**Proteins of cells dissociated from the cortex of naive mice [1-209 of 5856]**

After perfusion, the cortex was separated and stripped of leptomeninges. It was then briefly digested with trypsin and dissociated into a cell suspension. The study uses it as a comparison with the skull marrow and dura.

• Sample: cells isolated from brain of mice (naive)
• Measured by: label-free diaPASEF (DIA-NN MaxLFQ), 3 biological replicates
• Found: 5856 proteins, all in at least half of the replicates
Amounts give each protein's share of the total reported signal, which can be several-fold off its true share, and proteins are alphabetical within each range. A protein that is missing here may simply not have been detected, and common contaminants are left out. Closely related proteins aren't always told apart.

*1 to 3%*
gene name	accession	protein
Actb/Actg1	P60710	Actin, cytoplasmic 1
Atp5f1b	P56480	ATP synthase F(1) complex catalytic subunit beta, mitochondrial
Calm1/Calm2/Calm3	P0DP26	Calmodulin-1

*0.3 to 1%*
gene	accession	protein name
Aco2	Q99KI0	Aconitate hydratase, mitochondrial
Aldoa	P05064	Fructose-bisphosphate aldolase A
Atp1a1	Q8VDN2	Sodium/potassium-transporting ATPase subunit alpha-1
Atp1a2	Q6PIE5	Sodium/potassium-transporting ATPase subunit alpha-2
Atp1a3	Q6PIC6	Sodium/potassium-transporting ATPase subunit alpha-3
Atp1b1	P14094	Sodium/potassium-transporting ATPase subunit beta-1
Atp5f1a	Q03265	ATP synthase F(1) complex subunit alpha, mitochondrial
Atp5if1	O35143	ATPase inhibitor, mitochondrial
Cfl1	P18760	Cofilin-1
Ckb	Q04447	Creatine kinase B-type
Cltc	Q68FD5	Clathrin heavy chain 1
Cox4i1	P19783	Cytochrome c oxidase subunit 4 isoform 1, mitochondrial
Cox6c	Q9CPQ1	Cytochrome c oxidase subunit 6C
Dpysl2	O08553	Dihydropyrimidinase-related protein 2
Gapdh	P16858	Glyceraldehyde-3-phosphate dehydrogenase
Gnao1	P18872	Guanine nucleotide-binding protein G(o) subunit alpha
H2bc1/H2bc21	P70696	Histone H2B type 1-A
H3-5/H3c1/H3c2/…	P02301	Histone H3.3C
H4c1	P62806	Histone H4
Hspa8	P63017	Heat shock cognate 71 kDa protein
Hspe1	Q64433	10 kDa heat shock protein, mitochondrial
Ldhb	P16125	L-lactate dehydrogenase B chain
Mbp	P04370	Myelin basic protein
Mdh1	P14152	Malate dehydrogenase, cytoplasmic
Mdh2	P08249	Malate dehydrogenase, mitochondrial
Nsf	P46460	Vesicle-fusing ATPase
Pkm	P52480	Pyruvate kinase PKM
Ppia	P17742	Peptidyl-prolyl cis-trans isomerase A
Prdx5	P99029	Peroxiredoxin-5, mitochondrial
Rps27a	P62983	Ubiquitin-ribosomal protein eS31 fusion protein
Sfn	O70456	14-3-3 protein sigma
Slc1a2	P43006	Excitatory amino acid transporter 2
Slc25a4	P48962	ADP/ATP translocase 1
Slc25a5	P51881	ADP/ATP translocase 2
Stxbp1	O08599	Syntaxin-binding protein 1
Syp	Q62277	Synaptophysin
Thy1	P01831	Thy-1 membrane glycoprotein
Tuba1a	P68369	Tubulin alpha-1A chain
Tuba3a/Tuba4a/Tuba8	P05214	Tubulin alpha-3 chain
Tuba4a	P68368	Tubulin alpha-4A chain
Tubb2a/Tubb2b	Q7TMM9	Tubulin beta-2A chain
Vdac1	Q60932	Non-selective voltage-gated ion channel VDAC1
Ywhaz	P63101	14-3-3 protein zeta/delta

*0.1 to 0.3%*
gene name	accession	protein
Abcb6	Q9DC29	ATP-binding cassette sub-family B member 6
Actg2/Acta1	P63268	Actin, gamma-enteric smooth muscle
Ak1	Q9R0Y5	Adenylate kinase isoenzyme 1
Amph	Q7TQF7	Amphiphysin
Ap2b1	Q9DBG3	AP-2 complex subunit beta
Ap2m1	P84091	AP-2 complex subunit mu
Ap2s1	P62743	AP-2 complex subunit sigma
Arf3/Arf1/Arf2	P61205	ADP-ribosylation factor 3
Arhgef11	Q68FM7	Rho guanine nucleotide exchange factor (GEF) 11
Atp5f1c	Q91VR2	ATP synthase F(1) complex subunit gamma, mitochondrial
Atp5mf	P56135	ATP synthase F(0) complex subunit f, mitochondrial
Atp5pd	Q9DCX2	ATP synthase peripheral stalk subunit d, mitochondrial
Atp6v0d1	P51863	V-type proton ATPase subunit d 1
Atp6v1a	P50516	V-type proton ATPase catalytic subunit A
Atp6v1b2	P62814	V-type proton ATPase subunit B, brain isoform
Basp1	Q91XV3	Brain acid soluble protein 1
Bbs9	Q811G0	Protein PTHB1
Calr	P14211	Calreticulin
Camk2a	P11798	Calcium/calmodulin-dependent protein kinase type II subunit alpha
Ckmt1	P30275	Creatine kinase U-type, mitochondrial
Clta	O08585	Clathrin light chain A
Cnp	P16330	2',3'-cyclic-nucleotide 3'-phosphodiesterase
Cox5a	P12787	Cytochrome c oxidase subunit 5A, mitochondrial
Cox5b	P19536	Cytochrome c oxidase subunit 5B, mitochondrial
Cox6b1	P56391	Cytochrome c oxidase subunit 6B1
Cox7a2	P48771	Cytochrome c oxidase subunit 7A2, mitochondrial
Cs	Q9CZU6	Citrate synthase, mitochondrial
Cyc1	Q9D0M3	Cytochrome c1, heme protein, mitochondrial
Dlat	Q8BMF4	Dihydrolipoyllysine-residue acetyltransferase component of pyruvate dehydrogenase complex, mitochondrial
Dld	O08749	Dihydrolipoyl dehydrogenase, mitochondrial
Dlst	Q9D2G2	Dihydrolipoyllysine-residue succinyltransferase component of 2-oxoglutarate dehydrogenase complex, mitochondrial
Eno1	P17182	Alpha-enolase
Eppk1	Q8R0W0	Epiplakin
Gda	Q9R111	Guanine deaminase
Glud1	P26443	Glutamate dehydrogenase 1, mitochondrial
Gnb1	P62874	Guanine nucleotide-binding protein G(I)/G(S)/G(T) subunit beta-1
Gng2	P63213	Guanine nucleotide-binding protein G(I)/G(S)/G(O) subunit gamma-2
Got1	P05201	Aspartate aminotransferase, cytoplasmic
Got2	P05202	Aspartate aminotransferase, mitochondrial
Gpi	P06745	Glucose-6-phosphate isomerase
Gpm6a	P35802	Neuronal membrane glycoprotein M6-a
H2bc9/H2bc4	Q64478	Histone H2B type 1-H
Hk1	P17710	Hexokinase-1
Hmcn1	D3YXG0	Hemicentin-1
Hsp90aa1	P07901	Heat shock protein HSP 90-alpha
Hsp90ab1	P11499	Heat shock protein HSP 90-beta
Hspd1	P63038	60 kDa heat shock protein, mitochondrial
Idh3a	Q9D6R2	Isocitrate dehydrogenase [NAD] subunit alpha, mitochondrial
Itih2	Q61703	Inter-alpha-trypsin inhibitor heavy chain H2
Kiaa1549	Q68FD9	UPF0606 protein KIAA1549
Ldha	P06151	L-lactate dehydrogenase A chain
Magee2	Q52KG3	MAGE family member E2
Map1lc3a/Map1lc3b	Q91VR7	Microtubule-associated protein 1 light chain 3 alpha
Mif	P34884	Macrophage migration inhibitory factor
Mocos	Q14CH1	Molybdenum cofactor sulfurase
Mtco2	P00405	Cytochrome c oxidase subunit 2
Mug1	P28665	Murinoglobulin-1
Ncam1	P13595	Neural cell adhesion molecule 1
Ndufa4	Q62425	Cytochrome c oxidase subunit NDUFA4
Ndufs2	Q91WD5	NADH dehydrogenase [ubiquinone] iron-sulfur protein 2, mitochondrial
Nme1/Nme2	P15532	Nucleoside diphosphate kinase A
Nptn	P97300	Neuroplastin
Opcml	G5E8G3	Opioid-binding protein/cell adhesion molecule-like
Pdha1	P35486	Pyruvate dehydrogenase E1 component subunit alpha, somatic form, mitochondrial
Pebp1	P70296	Phosphatidylethanolamine-binding protein 1
Pgam1	Q9DBJ1	Phosphoglycerate mutase 1
Pgk1	P09411	Phosphoglycerate kinase 1
Plekhj1	Q9D240	Pleckstrin homology domain-containing family J member 1
Plp1	P60202	Myelin proteolipid protein
Ppp3ca	P63328	Protein phosphatase 3 catalytic subunit alpha
Ppp3r1	Q63810	Calcineurin subunit B type 1
Prdx1	P35700	Peroxiredoxin-1
Prdx2	Q61171	Peroxiredoxin-2
Prdx6	O08709	Peroxiredoxin-6
Rab15	Q8K386	Ras-related protein Rab-15
Rab33b	O35963	Ras-related protein Rab-33B
Rab35	Q6PHN9	Ras-related protein Rab-35
Rac3/Rac1/Rac2	P60764	Ras-related C3 botulinum toxin substrate 3
Rap1a/Rap1b	P62835	Ras-related protein Rap-1A
Rtn1	Q8K0T0	Reticulon-1
Rtn3	Q9ES97	Reticulon-3
Sepsecs	Q6P6M7	O-phosphoseryl-tRNA(Sec) selenium transferase
Septin5	Q9Z2Q6	Septin-5
Septin7	O55131	Septin-7
Sirpa	P97797	Tyrosine-protein phosphatase non-receptor type substrate 1
Slc12a5	Q91V14	Solute carrier family 12 member 5
Slc3a2	P10852	Amino acid transporter heavy chain SLC3A2
Snap25	P60879	Synaptosomal-associated protein 25
Snca	O55042	Alpha-synuclein
Sncb	Q91ZZ3	Beta-synuclein
Sod1	P08228	Superoxide dismutase [Cu-Zn]
Sod2	P09671	Superoxide dismutase [Mn], mitochondrial
Sptan1	P16546	Spectrin alpha chain, non-erythrocytic 1
Sptbn1	Q62261	Spectrin beta chain, non-erythrocytic 1
Stx1a	O35526	Syntaxin-1A
Stx1b	P61264	Syntaxin-1B
Syn1	O88935	Synapsin-1
Syn2	Q64332	Synapsin-2
Syngr1	O55100	Synaptogyrin-1
Syngr3	Q8R191	Synaptogyrin-3
Synm	Q70IV5	Synemin
Syt1	P46096	Synaptotagmin-1
Tpi1	P17751	Triosephosphate isomerase
Tppp	Q7TQD2	Tubulin polymerization-promoting protein
Tubb4b/Tubb5/Tubb2a/…	P68372	Tubulin beta-4B chain
Tubb5	P99024	Tubulin beta-5 chain
Ube2n	P61089	Ubiquitin-conjugating enzyme E2 N
Ube2v1/Ube2v2	Q9CZY3	Ubiquitin-conjugating enzyme E2 variant 1
Uchl1	Q9R0P9	Ubiquitin carboxyl-terminal hydrolase isozyme L1
Uggt2	E9Q4X2	UDP-glucose glycoprotein glucosyltransferase 2
Uqcrb	Q9D855	Cytochrome b-c1 complex subunit 7
Uqcrc1	Q9CZ13	Cytochrome b-c1 complex subunit 1, mitochondrial
Uqcrfs1	Q9CR68	Cytochrome b-c1 complex subunit Rieske, mitochondrial
Uqcrh	P99028	Cytochrome b-c1 complex subunit 6, mitochondrial
Uqcrq	Q9CQ69	Cytochrome b-c1 complex subunit 8
Vamp3/Vamp2	P63024	Vesicle-associated membrane protein 3
Vcp	Q01853	Transitional endoplasmic reticulum ATPase
Vdac2	Q60930	Non-selective voltage-gated ion channel VDAC2
Vdac3	Q60931	Non-selective voltage-gated ion channel VDAC3
Vps13c	Q8BX70	Intermembrane lipid transfer protein VPS13C
Ywhab	Q9CQV8	14-3-3 protein beta/alpha
Ywhae	P62259	14-3-3 protein epsilon
Ywhag	P61982	14-3-3 protein gamma

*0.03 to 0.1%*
gene	protein id	description
Anxa5	P48036	Annexin A5
Ap1b1/Ap2b1	O35643	AP-1 complex subunit beta-1
Ap2a1	P17426	AP-2 complex subunit alpha-1
Apoa1	Q00623	Apolipoprotein A-I
Arhgap22	Q8BL80	Rho GTPase-activating protein 22
Arpc3	Q9JM76	Actin-related protein 2/3 complex subunit 3
Atp2b1	G5E829	Plasma membrane calcium-transporting ATPase 1
Atp2b2	Q9R0K7	Plasma membrane calcium-transporting ATPase 2
Atp5pf	P97450	ATP synthase peripheral stalk subunit F6, mitochondrial
Atp6v0a1	Q9Z1G4	V-type proton ATPase 116 kDa subunit a 1
Atp6v1c2/Atp6v1c1	Q99L60	V-type proton ATPase subunit C 2
Chil3	O35744	Chitinase-like protein 3
Coro1a	O89053	Coronin-1A
Dlg4	Q62108	Disks large homolog 4
Eef1a1	P10126	Elongation factor 1-alpha 1
Epha4	Q03137	Ephrin type-A receptor 4
Fh	P97807	Fumarate hydratase, mitochondrial
Gatd3	Q9D172	Glutamine amidotransferase-like class 1 domain-containing protein 3, mitochondrial
Glul	P15105	Glutamine synthetase
Gstm1	P10649	Glutathione S-transferase Mu 1
Hba	P01942	Hemoglobin subunit alpha
Kidins220	E9Q9B7	Kinase D-interacting substrate 220
Klhdc8a	Q91XA8	Kelch domain-containing protein 8A
Lsamp	Q8BLK3	Limbic system-associated membrane protein
Ndufs1	Q91VD9	NADH-ubiquinone oxidoreductase 75 kDa subunit, mitochondrial
Ntm	Q99PJ0	Neurotrimin
Pacsin1	Q61644	Protein kinase C and casein kinase substrate in neurons protein 1
Palm	Q9Z0P4	Paralemmin-1
Pdhb	Q9D051	Pyruvate dehydrogenase E1 component subunit beta, mitochondrial
Pgrmc1	O55022	Membrane-associated progesterone receptor component 1
Rab11b	P46638	Ras-related protein Rab-11B
Slc1a3	P56564	Excitatory amino acid transporter 1
Slc6a11	P31650	Sodium- and chloride-dependent GABA transporter 3
Sucla2	Q9Z2I9	Succinate--CoA ligase [ADP-forming] subunit beta, mitochondrial
Tax1bp1	Q3UKC1	Tax1-binding protein 1 homolog
Tpm3	P21107	Tropomyosin alpha-3 chain
Tubb3	Q9ERD7	Tubulin beta-3 chain
Uqcr10	Q8R1I1	Cytochrome b-c1 complex subunit 9
Uqcrc2	Q9DB77	Cytochrome b-c1 complex subunit 2, mitochondrial
Vsnl1	P62761	Visinin-like protein 1

Neuronal and glial proteins stand out, including the sodium/potassium pump subunits (alpha-1, alpha-2, alpha-3, beta-1), Thy-1, syntaxin-binding protein 1, synaptophysin, creatine kinase B and the glutamate transporter EAAT2. Myelin basic protein reflects myelin. Mitochondrial respiratory proteins are abundant, as expected for neural tissue.